## Chchd3 (Coiled-coil-helix-coiled-coil-helix domain containing 3), Rattus norvegicus

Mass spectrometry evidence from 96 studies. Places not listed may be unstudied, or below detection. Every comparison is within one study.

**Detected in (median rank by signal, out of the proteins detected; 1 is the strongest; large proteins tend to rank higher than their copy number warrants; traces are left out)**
- kidney tubules	rank 150 of 5900 (1 study)
- left ventricle	rank 260 of 5400 (1 study)
- atrial cardiomyocytes	rank 250 of 4400 (1 study)
- heart	rank 250 of 3200 (10 studies, middle half 210 to 260)
- glomerulus	rank 370 of 6200 (1 study)
- heart left ventricle	rank 310 of 3300 (5 studies, 250 to 320)
- cerebellum molecular layer	rank 400 of 5100 (1 study)
- right ventricle	rank 410 of 5300 (1 study)
- cerebellar white matter	rank 420 of 4900 (1 study)
- right atrium	rank 520 of 5700 (1 study)
- kidney	rank 550 of 6200 (4 studies, 360 to 680)
- tibialis anterior muscle	rank 180 of 640 (1 study)
- cardiomyocytes	rank 460 of 4000 (3 studies, 220 to 1300)
- NR8383 cells	rank 600 of 6000 (1 study)
- left atrium	rank 590 of 5600 (1 study)
- cerebral cortex	rank 500 of 3900 (1 study)
- skeletal muscle	rank 480 of 3400 (1 study)
- R28 cells	rank 580 of 4200 (1 study)
- Sertoli cells	rank 600 of 4400 (1 study)
- plantaris muscle	rank 360 of 1100 (1 study)
- hippocampus	rank 760 of 4200 (10 studies, middle half 750 to 930)
- spermatocytes	rank 790 of 4300 (1 study)
- nucleus accumbens	rank 970 of 5900 (2 studies, 770 to 1200)
- INS-1 cells	rank 930 of 5000 (1 study)
- submandibular gland	rank 910 of 4700 (1 study)
- trigeminal ganglion	rank 940 of 4800 (1 study)
- medial amygdala	rank 910 of 4500 (1 study)
- visual cortex	rank 620 of 1900 (1 study)
- INS-1E cells	rank 1100 of 6300 (2 studies, 1100 to 1200)
- bone marrow mesenchymal stromal cells	rank 1200 of 7300 (1 study)
- neocortex	rank 840 of 3300 (1 study)
- cultured neuronal cells	rank 1200 of 6300 (1 study)
- spermatids	rank 990 of 4200 (1 study)
- brain	rank 930 of 3300 (5 studies, 410 to 1200)
- liver	rank 980 of 3600 (8 studies, middle half 910 to 1200)
- cochlea	rank 730 of 2000 (1 study)
- oligodendrocyte precursor cells	rank 960 of 3400 (1 study)
- cardiomyocyte-neuron co-culture	rank 850 of 2500 (1 study)
- cortical neurons	rank 1000 of 3300 (2 studies, 820 to 1200)
- medial prefrontal cortex	rank 1200 of 4500 (1 study)
- colon	rank 780 of 1800 (1 study)
- primitive heart tube	rank 1600 of 7100 (1 study)
- ependymal cells	rank 700 of 1100 (1 study)
- neurointermediate lobe of pituitary	rank 1800 of 7400 (2 studies, 1100 to 2500)
- lung	rank 1900 of 7600 (2 studies, 1500 to 2200)
- blood	rank 800 of 1400 (1 study)
- spinal dorsal horn	rank 930 of 1700 (1 study)
- testis	rank 1500 of 4400 (2 studies, 1400 to 1600)
- astrocytes	rank 1400 of 3700 (1 study)
- spinal cord	rank 2000 of 6700 (2 studies, 1700 to 2200)
- PC12 cells	rank 1500 of 3600 (1 study)
- RCS cells	rank 1500 of 3400 (1 study)
- cardiac fibroblasts	rank 1400 of 2800 (1 study)
- frontal cortex	rank 2000 of 5800 (2 studies, 1600 to 2500)
- heart primordium	rank 2400 of 7200 (1 study)
- primary hepatocytes	rank 1300 of 2200 (1 study)
- thymus	rank 2300 of 3800 (1 study)

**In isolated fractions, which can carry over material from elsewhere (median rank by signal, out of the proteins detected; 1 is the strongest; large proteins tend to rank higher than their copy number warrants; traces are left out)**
- right ventricle, mitochondria	rank 140 of 2500 (1 study)
- INS-1E cells, nucleus	rank 300 of 9300 (1 study)
- L6 myoblasts, membranes	rank 470 of 6200 (1 study)
- heart, mitochondria	rank 180 of 790 (1 study)
- liver, microsomes	rank 640 of 5400 (1 study)
- hippocampus, synaptoneurosomes	rank 560 of 3800 (1 study)
- frontal cortex, synaptosomes	rank 950 of 6700 (1 study)
- INS-1E cells, membranes	rank 1100 of 9300 (1 study)
- striatum, membranes	rank 620 of 2400 (1 study)
- hippocampus, synaptosomes	rank 590 of 2100 (1 study)

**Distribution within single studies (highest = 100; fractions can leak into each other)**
- left ventricle 100, right ventricle 55, right atrium 26, left atrium 26
- kidney 100, skeletal muscle 91, lung 23, testis 21
- kidney 100, brain 53, liver 42, testis 30
- microvascular fragment spheroids 100, angiotumoroids 79, tumor cell spheroids 44
- fractions of INS-1E cells: nucleus 100, whole 12, membranes 11

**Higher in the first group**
- angiotumoroid (tumor cells plus microvascular fragments) vs tumor cell spheroid, in angiotumoroids of primary rat breast tumor cells co-cultured with adipose-derived microvascular fragments in low-attachment culture vs spheroids of primary rat breast tumor cells grown in low-attachment culture: 1.8-fold (n=4)
- Torin1 vs untreated, wild type, in rat RCS chondrosarcoma cells: 1.7-fold (n=4)

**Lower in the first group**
- Tbx18 transduction vs GFP transduction, in neonatal rat ventricular myocytes in culture: 1.6-fold (n=5)

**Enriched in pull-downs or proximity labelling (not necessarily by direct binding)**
- UV crosslinking vs no UV, after pacSph labelling, in streptavidin pull-downs of pacSph-labelled sphingolipid-protein complexes from Sgpl1-knockout rat Ins1E cells: 4.8-fold (n=4, technical repeats)
- Tent5a wild-type pull-down vs uninduced control pull-down, in anti-HA pull-downs from rat INS-1E cells: quantified only in Tent5a WT (n=4)
- catalytically inactive Tent5a M1 pull-down vs uninduced control pull-down, in anti-HA pull-downs from rat INS-1E cells: quantified only in Tent5a M1 (n=4)
- PDE2A2-mCherry pull-down vs mCherry alone, in RFP-Trap pull-downs from neonatal rat ventricular myocytes: 6.5-fold (n=3)
- PDE3A1-mCherry pull-down vs mCherry alone, in RFP-Trap pull-downs from neonatal rat ventricular myocytes: 3.6-fold (n=3)

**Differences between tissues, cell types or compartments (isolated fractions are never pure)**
- defect callus with scaffold vs contralateral bone, diabetic rats, 21 days, in femoral bone tissue of rats: 1.5-fold higher (n=4)
- nucleus vs total lysate, in Rattus norvegicus INS-1E cells: 7.4-fold higher (n=3)
- kidney vs liver, in Rattus norvegicus: 2-fold higher (n=3)
- tubules vs glomeruli, after ex vivo perifusion, in Rattus norvegicus: 3.8-fold higher (n=3)
- left atrium vs left ventricle, in heart tissue of rats: 3.9-fold lower (n=3)
- lung vs kidney, in Rattus norvegicus: 4.7-fold lower (n=4)
- right atrium vs right ventricle, in heart tissue of rats: 1.8-fold lower (n=3)
- testis vs kidney, in Rattus norvegicus: 4.5-fold lower (n=4)

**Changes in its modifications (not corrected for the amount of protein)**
- S46 phosphorylation (D3ZUX5): DNP vs untreated, in differentiated rat L6 myotubes: 2.7-fold lower (n=4)
- S50 phosphorylation (D3ZUX5): DNP vs untreated, in differentiated rat L6 myotubes: 2.4-fold lower (n=4)